## A0A0D9SAY1 (Mitochondrial ribosomal protein S36) in Chlorocebus sabaeus

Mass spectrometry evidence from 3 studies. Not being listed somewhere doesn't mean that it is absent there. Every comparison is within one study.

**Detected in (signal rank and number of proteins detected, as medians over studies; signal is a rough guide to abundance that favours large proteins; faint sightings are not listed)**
• COS-7 cells — rank 2500 of 7900 (1 study)
• Vero E6 cells (Chlorocebus sabaeus with Severe acute respiratory syndrome coronavirus 2) — rank 2200 of 4300 (2 studies, 1700 to 2700)
• Vero E6 cells — rank 2700 of 4000 (1 study)